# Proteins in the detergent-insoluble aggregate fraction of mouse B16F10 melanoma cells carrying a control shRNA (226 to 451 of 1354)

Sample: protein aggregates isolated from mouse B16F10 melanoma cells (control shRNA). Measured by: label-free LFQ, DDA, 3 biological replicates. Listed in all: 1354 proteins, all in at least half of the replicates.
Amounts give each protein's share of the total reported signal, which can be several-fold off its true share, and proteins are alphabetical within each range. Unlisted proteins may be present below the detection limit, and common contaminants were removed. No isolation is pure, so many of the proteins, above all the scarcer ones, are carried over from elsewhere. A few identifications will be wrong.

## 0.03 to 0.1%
ATP-binding cassette sub-family E member 1 (Abce1): known location: cytoplasm and mitochondrion
ATP-binding cassette sub-family F member 2 (Abcf2)
Actin-related protein 3 (Actr3): known location: cytoplasm and cytoskeleton
Fructose-bisphosphate aldolase A (Aldoa): known location: cytoplasm and myofibril
Dolichyl pyrophosphate Man9GlcNAc2 alpha-1,3-glucosyltransferase (Alg6): known location: endoplasmic reticulum
Anoctamin-10 (Ano10): known location: cell membrane
AP-2 complex subunit alpha-1 (Ap2a1): known location: cell membrane and membrane
AP-2 complex subunit alpha-2 (Ap2a2): known location: cell membrane and membrane
AP-2 complex subunit beta (Ap2b1): known location: cell membrane and membrane
AP-2 complex subunit mu (Ap2m1): known location: cell membrane and membrane
AP-3 complex subunit beta-1 (Ap3b1): known location: cytoplasmic vesicle and clathrin-coated vesicle membrane
AP-3 complex subunit mu-1 (Ap3m1): known location: Golgi and cytoplasmic vesicle membrane
Actin-related protein 2/3 complex subunit 3 (Arpc3): known location: cytoplasm and cytoskeleton
Endoplasmic reticulum transmembrane helix translocase (Atp13a1): known location: endoplasmic reticulum
ATP synthase F(1) complex catalytic subunit beta, mitochondrial (Atp5f1b): known location: mitochondrion
BAG family molecular chaperone regulator 2 (Bag2)
BAG family molecular chaperone regulator 5 (Bag5)
B-cell receptor-associated protein 29 (Bcap29): known location: endoplasmic reticulum
Transcription factor BTF3 (Btf3): known location: cytoplasm and nucleus
Caprin-1 (Caprin1): known location: cytoplasm and cytoplasmic ribonucleoprotein granule
F-actin-capping protein subunit alpha-2 (Capza2)
F-actin-capping protein subunit beta (Capzb): known location: cytoplasm and cytoskeleton
Coiled-coil domain-containing protein 22 (Ccdc22): known location: endosome and cytoplasm
Centrosomal protein CCDC61 (Ccdc61): known location: cytoplasm and cytoskeleton
Coiled-coil domain-containing protein 77 (Ccdc77)
Coiled-coil domain-containing protein 93 (Ccdc93): known location: early endosome
T-complex protein 1 subunit beta (Cct2): known location: cytoplasm
T-complex protein 1 subunit gamma (Cct3): known location: cytoplasm
T-complex protein 1 subunit delta (Cct4): known location: cytoplasm and melanosome
T-complex protein 1 subunit zeta (Cct6a): known location: cytoplasm
T-complex protein 1 subunit eta (Cct7): known location: cytoplasm
Cyclin-dependent kinase 2 (Cdk2): known location: cytoplasm and cytoskeleton
Choline/ethanolaminephosphotransferase 1 (Cept1): known location: endoplasmic reticulum and nucleus
Ceramide synthase 5 (Cers5): known location: endoplasmic reticulum
Centrin-2 (Cetn2): known location: cytoplasm and cytoskeleton
Cofilin-1 (Cfl1): known location: nucleus and cytoplasm
MICOS complex subunit Mic19 (Chchd3): known location: mitochondrion and cytoplasm
CDGSH iron-sulfur domain-containing protein 1 (Cisd1): known location: mitochondrion
Cytoskeleton-associated protein 4 (Ckap4): known location: endoplasmic reticulum and cell membrane
Creatine kinase B-type (Ckb): known location: cytoplasm and cytosol
Clathrin light chain A (Clta): known location: cytoplasmic vesicle membrane and membrane
Clathrin light chain B (Cltb): known location: cytoplasmic vesicle membrane and membrane
CCHC-type zinc finger nucleic acid binding protein (Cnbp): known location: nucleus and cytoplasm
Cytochrome c oxidase subunit 5B, mitochondrial (Cox5b): known location: mitochondrion
Casein kinase I isoform alpha (Csnk1a1): known location: cytoplasm and cytoskeleton
Casein kinase I isoform epsilon (Csnk1e): known location: cytoplasm and nucleus
Cysteine and glycine-rich protein 1 (Csrp1): known location: nucleus
Cytochrome c1, heme protein, mitochondrial (Cyc1): known location: mitochondrion
Dephospho-CoA kinase domain-containing protein (Dcakd)
Probable ATP-dependent RNA helicase DDX17 (Ddx17): known location: nucleus and nucleolus
ATP-dependent RNA helicase DDX3Y (Ddx3y): known location: cytoplasm and nucleus
Probable ATP-dependent RNA helicase DDX6 (Ddx6): known location: cytoplasm and p-body
2,4-dienoyl-CoA reductase [(3E)-enoyl-CoA-producing], mitochondrial (Decr1): known location: mitochondrion
Sphingolipid delta(4)-desaturase DES1 (Degs1): known location: mitochondrion and endoplasmic reticulum
Derlin-1 (Derl1): known location: endoplasmic reticulum
Disco-interacting protein 2 homolog B (Dip2b): known location: cell projection and dendrite
DnaJ homolog subfamily A member 1 (Dnaja1): known location: membrane and cytoplasm
DnaJ homolog subfamily A member 2 (Dnaja2): known location: membrane
DnaJ homolog subfamily A member 3, mitochondrial (Dnaja3): known location: mitochondrion and cytoplasm
DnaJ homolog subfamily C member 11 (Dnajc11): known location: mitochondrion
Dynamin-2 (Dnm2): known location: cytoplasm and cytoskeleton
Protein C-mannosyl-transferase DPY19L1 (Dpy19l1): known location: endoplasmic reticulum
E3 ubiquitin-protein ligase DTX3L (Dtx3l): known location: cytoplasm and nucleus
Dynein light chain 1, cytoplasmic (Dynll1): known location: cytoplasm and cytoskeleton
3-beta-hydroxysteroid-Delta(8),Delta(7)-isomerase (Ebp): known location: endoplasmic reticulum and nucleus
Enoyl-CoA hydratase, mitochondrial (Echs1): known location: mitochondrion
Selenocysteine-specific elongation factor (Eefsec): known location: cytoplasm and nucleus
Eukaryotic translation initiation factor 2 subunit 1 (Eif2s1): known location: cytoplasm and stress granule
Eukaryotic translation initiation factor 5A-1 (Eif5a): known location: cytoplasm and nucleus
ER membrane protein complex subunit 4 (Emc4): known location: endoplasmic reticulum
Emerin (Emd): known location: nucleus
Alpha-enolase (Eno1): known location: cytoplasm and cell membrane
Epoxide hydrolase 1 (Ephx1): known location: microsome membrane and endoplasmic reticulum
Endoplasmic reticulum metallopeptidase 1 (Ermp1): known location: endoplasmic reticulum
RNA-binding protein EWS (Ewsr1): known location: nucleus and cytoplasm
Protein FAM3C (Fam3c): known location: secreted and cytoplasmic vesicle
Protein FAM98A (Fam98a)
Fatty acid synthase (Fasn): known location: cytoplasm and melanosome
Peptidyl-prolyl cis-trans isomerase FKBP11 (Fkbp11): known location: membrane
Peptidyl-prolyl cis-trans isomerase FKBP3 (Fkbp3): known location: nucleus
Inactive peptidyl-prolyl cis-trans isomerase FKBP6 (Fkbp6): known location: cytoplasm and cytosol
Retrovirus-related Env polyprotein from Fv-4 locus (Fv4)
RNA-binding protein FXR1 (Fxr1): known location: cytoplasm and cytoplasmic ribonucleoprotein granule
GPI-anchor transamidase component GPAA1 (Gpaa1): known location: endoplasmic reticulum
Probable glutathione peroxidase 8 (Gpx8): known location: membrane
Histone H1.4 (H1-4): known location: nucleus and chromosome
Histone H3.2 (H3c2): known location: nucleus and chromosome
HCLS1-associated protein X-1 (Hax1): known location: mitochondrion and endoplasmic reticulum
3'-5' exoribonuclease HELZ2 (Helz2): known location: cytoplasm
Heparan-alpha-glucosaminide N-acetyltransferase (Hgsnat): known location: lysosome
High mobility group protein B1 (Hmgb1): known location: nucleus and cytoplasm
Heterogeneous nuclear ribonucleoprotein A0 (Hnrnpa0): known location: nucleus
Heterogeneous nuclear ribonucleoprotein A1 (Hnrnpa1): known location: nucleus and cytoplasm
Heterogeneous nuclear ribonucleoprotein A/B (Hnrnpab): known location: nucleus and cytoplasm
Heterogeneous nuclear ribonucleoprotein D0 (Hnrnpd): known location: nucleus and cytoplasm
Heterogeneous nuclear ribonucleoprotein F (Hnrnpf): known location: nucleus and nucleoplasm
Heterogeneous nuclear ribonucleoprotein H (Hnrnph1): known location: nucleus and nucleoplasm
Heterogeneous nuclear ribonucleoprotein K (Hnrnpk): known location: cytoplasm and nucleus
Heterogeneous nuclear ribonucleoprotein U (Hnrnpu): known location: nucleus and chromosome
Heparan sulfate 2-O-sulfotransferase 1 (Hs2st1): known location: Golgi
Very-long-chain 3-oxoacyl-CoA reductase (Hsd17b12): known location: endoplasmic reticulum
Heat shock protein HSP 90-alpha (Hsp90aa1): known location: nucleus and cytoplasm
60 kDa heat shock protein, mitochondrial (Hspd1): known location: mitochondrion
Voltage-gated hydrogen channel 1 (Hvcn1): known location: cell membrane and apical cell membrane
Isocitrate dehydrogenase [NADP], mitochondrial (Idh2): known location: mitochondrion
MICOS complex subunit Mic60 (Immt): known location: mitochondrion
Ras GTPase-activating-like protein IQGAP1 (Iqgap1): known location: cell membrane and nucleus
Protein jagunal homolog 1 (Jagn1): known location: endoplasmic reticulum
Far upstream element-binding protein 2 (Khsrp): known location: nucleus and cytoplasm
Serine beta-lactamase-like protein LACTB, mitochondrial (Lactb): known location: mitochondrion
L-lactate dehydrogenase A chain (Ldha): known location: cytoplasm
Prelamin-A/C (Lmna): known location: nucleus and nucleoplasm
Endoplasmic reticulum junction formation protein lunapark (Lnpk): known location: endoplasmic reticulum
Myelin basic protein (Mbp): known location: myelin membrane and cytoplasm
Malectin (Mlec): known location: endoplasmic reticulum
Mannosyl-oligosaccharide glucosidase (Mogs): known location: endoplasmic reticulum
Motile sperm domain-containing protein 1 (Mospd1): known location: endoplasmic reticulum and Golgi
Moesin (Msn): known location: cell membrane and cytoplasm
Myosin-9 (Myh9): known location: cytoplasm and cytoskeleton
Myosin light polypeptide 6 (Myl6)
Unconventional myosin-VIIa (Myo7a): known location: cytoplasm and cell cortex
Glycylpeptide N-tetradecanoyltransferase 1 (Nmt1): known location: cytoplasm and cytosol
Non-POU domain-containing octamer-binding protein (Nono): known location: nucleus and nucleolus
Poly [ADP-ribose] polymerase 1 (Parp1): known location: chromosome and nucleus
[Pyruvate dehydrogenase (acetyl-transferring)] kinase isozyme 3, mitochondrial (Pdk3): known location: mitochondrion
Profilin-1 (Pfn1): known location: cytoplasm and cytoskeleton
Phosphoglycerate kinase 1 (Pgk1): known location: cytoplasm and cytosol
Peroxiredoxin-2 (Prdx2): known location: cytoplasm
Guanine nucleotide-exchange factor SEC12 (Preb): known location: endoplasmic reticulum and nucleus
Phosphatidylserine synthase 1 (Ptdss1): known location: endoplasmic reticulum
Pyrroline-5-carboxylate reductase 2 (Pycr2): known location: cytoplasm and mitochondrion
Ras-related protein Rab-38 (Rab38): known location: cell membrane and cytoplasmic vesicle
Rab5 GDP/GTP exchange factor (Rabgef1): known location: cytoplasm and early endosome
GTP-binding nuclear protein Ran (Ran): known location: nucleus and cytoplasm
Protein RCC2 (Rcc2): known location: nucleus and nucleolus
Protein RER1 (Rer1): known location: Golgi
Large ribosomal subunit protein eL42 (Rpl36a): known location: cytoplasm
Small ribosomal subunit protein uS19 (Rps15): known location: cytoplasm
Ribosome-binding protein 1 (Rrbp1): known location: endoplasmic reticulum
Stearoyl-CoA desaturase 2 (Scd2/Scd3): known location: endoplasmic reticulum and microsome membrane
Syntenin-1 (Sdcbp): known location: cell junction and focal adhesion
Vesicle-trafficking protein SEC22b (Sec22b): known location: endoplasmic reticulum and Golgi
Protein transport protein Sec61 subunit alpha isoform 1 (Sec61a1/Sec61a2): known location: endoplasmic reticulum
Protein transport protein Sec61 subunit beta (Sec61b): known location: endoplasmic reticulum
Translocation protein SEC63 homolog (Sec63): known location: endoplasmic reticulum
Septin-7 (Septin7): known location: cytoplasm and chromosome
Splicing factor, proline- and glutamine-rich (Sfpq): known location: nucleus and cytoplasm
Serine hydroxymethyltransferase, mitochondrial (Shmt2): known location: mitochondrion and cytoplasm
Tricarboxylate transport protein, mitochondrial (Slc25a1): known location: mitochondrion
Electrogenic aspartate/glutamate antiporter SLC25A13, mitochondrial (Slc25a13): known location: mitochondrion
Sodium-coupled neutral amino acid symporter 2 (Slc38a2): known location: cell membrane
Vinexin (Sorbs3): known location: cell junction and focal adhesion
Signal recognition particle 14 kDa protein (Srp14): known location: cytoplasm
Lupus La protein homolog (Ssb): known location: nucleus
Stress-induced-phosphoprotein 1 (Stip1): known location: cytoplasm and nucleus
Surfeit locus protein 4 (Surf4): known location: endoplasmic reticulum and Golgi
Heterogeneous nuclear ribonucleoprotein Q (Syncrip): known location: nucleus and nucleoplasm
Synaptogyrin-1 (Syngr1): known location: cytoplasmic vesicle and secretory vesicle
TBC1 domain family member 31 (Tbc1d31): known location: cytoplasm and cytoskeleton
T-complex protein 1 subunit alpha (Tcp1): known location: cytoplasm and cytosol
Tuftelin-interacting protein 11 (Tfip11): known location: cytoplasm and nucleus
Transmembrane 9 superfamily member 3 (Tm9sf3): known location: membrane
Transmembrane 9 superfamily member 4 (Tm9sf4): known location: membrane and Golgi
Transmembrane emp24 domain-containing protein 9 (Tmed9): known location: endoplasmic reticulum and Golgi
Transmembrane protein 205 (Tmem205): known location: membrane
Transmembrane protein 214 (Tmem214): known location: endoplasmic reticulum
Thioredoxin-related transmembrane protein 2 (Tmx2): known location: endoplasmic reticulum and mitochondrion
TNF receptor-associated factor 3 (Traf3): known location: cytoplasm and endosome
Tubulin alpha-1A chain (Tuba1a/Tuba3a): known location: cytoplasm and cytoskeleton
Gamma-tubulin complex component 2 (Tubgcp2): known location: cytoplasm and cytoskeleton
Splicing factor U2AF 35 kDa subunit (U2af1): known location: nucleus
Splicing factor U2AF 65 kDa subunit (U2af2): known location: nucleus
Ubiquitin-associated domain-containing protein 2 (Ubac2): known location: endoplasmic reticulum
Ubiquitin-conjugating enzyme E2 G2 (Ube2g2): known location: endoplasmic reticulum and lipid droplet
Regulator of nonsense transcripts 1 (Upf1): known location: cytoplasm and p-body
UDP-glucuronic acid decarboxylase 1 (Uxs1): known location: Golgi
Vang-like protein 1 (Vangl1): known location: cell membrane
Vang-like protein 2 (Vangl2): known location: cell membrane
Transitional endoplasmic reticulum ATPase (Vcp): known location: cytoplasm and cytosol
Vimentin (Vim): known location: cytoplasm and cytoskeleton
Vacuolar protein sorting-associated protein 26C (Vps26c): known location: endosome
Vacuolar protein-sorting-associated protein 36 (Vps36): known location: cytoplasm and endosome
Serine/threonine-protein kinase VRK1 (Vrk1): known location: nucleus and cytoplasm
Serine/threonine-protein kinase VRK3 (Vrk3): known location: nucleus and cytoplasm
Vesicle transport through interaction with t-SNAREs homolog 1B (Vti1b): known location: early endosome membrane and late endosome membrane
WASH complex subunit 1 (Washc1): known location: early endosome membrane and recycling endosome membrane
WASH complex subunit 5 (Washc5): known location: cytoplasm and cytosol
WD repeat-containing protein 90 (Wdr90): known location: cytoplasm and cytoskeleton
Protein YIF1A (Yif1a): known location: endoplasmic reticulum and Golgi
ATP-dependent zinc metalloprotease YME1L1 (Yme1l1): known location: mitochondrion
14-3-3 protein epsilon (Ywhae): known location: nucleus and cytoplasm
Zinc finger CCCH-type antiviral protein 1 (Zc3hav1): known location: cytoplasm and nucleus

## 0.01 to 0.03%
THO complex subunit 4 (Alyref): known location: nucleus and cytoplasm
AP-2 complex subunit sigma (Ap2s1): known location: cell membrane and membrane
Centrin-3 (Cetn3): known location: cytoplasm and cytoskeleton
Cytochrome c oxidase subunit 7A2, mitochondrial (Cox7a2): known location: mitochondrion
Dolichyl-diphosphooligosaccharide--protein glycosyltransferase subunit DAD1 (Dad1): known location: endoplasmic reticulum
Endothelial differentiation-related factor 1 (Edf1): known location: cytoplasm and nucleus
Eukaryotic translation initiation factor 2 subunit 3, X-linked (Eif2s3x/Eif2s3y): known location: cytoplasm and cytosol
Eukaryotic translation initiation factor 3 subunit D (Eif3d): known location: cytoplasm
Eukaryotic translation initiation factor 4 gamma 1 (Eif4g1): known location: cytoplasm and nucleus
Eukaryotic translation initiation factor 5B (Eif5b): known location: cytoplasm
Exocyst complex component 2 (Exoc2): known location: midbody and midbody ring
Protein FAM98B (Fam98b): known location: nucleus and cytoplasm
Peptidyl-prolyl cis-trans isomerase FKBP8 (Fkbp8): known location: mitochondrion
RNA-binding protein FXR2 (Fxr2): known location: cytoplasm and cytoplasmic ribonucleoprotein granule
Trifunctional enzyme subunit beta, mitochondrial (Hadhb): known location: mitochondrion and endoplasmic reticulum
Muscleblind-like protein 1 (Mbnl1/Mbnl2): known location: nucleus and cytoplasm
Nascent polypeptide-associated complex subunit alpha, muscle-specific form (Naca): known location: cytoplasm and nucleus
Nucleosome assembly protein 1-like 1 (Nap1l1): known location: nucleus and cytoplasm
Nuclear pore membrane glycoprotein 210 (Nup210): known location: nucleus and nuclear pore complex
P2X purinoceptor 4 (P2rx4): known location: cell membrane and lysosome
GPI-anchor transamidase component PIGU (Pigu): known location: endoplasmic reticulum
POC1 centriolar protein homolog A (Poc1a): known location: cytoplasm and cytoskeleton
GEL complex subunit OPTI (Rab5if): known location: endoplasmic reticulum and mitochondrion
Sphingomyelin synthase-related protein 1 (Samd8): known location: endoplasmic reticulum
Solute carrier family 25 member 3 (Slc25a3): known location: mitochondrion
Adenosine 3'-phospho 5'-phosphosulfate transporter 1 (Slc35b2): known location: Golgi
Serine/arginine-rich splicing factor 6 (Srsf6): known location: nucleus
Activated RNA polymerase II transcriptional coactivator p15 (Sub1): known location: nucleus
Transmembrane emp24 domain-containing protein 2 (Tmed2): known location: cytoplasmic vesicle membrane and cytoplasmic vesicle
Tubulin polyglutamylase complex subunit 1 (Tpgs1): known location: cytoplasm and cytoskeleton
Triosephosphate isomerase (Tpi1): known location: cytoplasm
TNF receptor-associated factor 2 (Traf2): known location: cytoplasm
Synaptic vesicle membrane protein VAT-1 homolog (Vat1): known location: cytoplasm and mitochondrion
Y-box-binding protein 3 (Ybx3): known location: cytoplasm and nucleus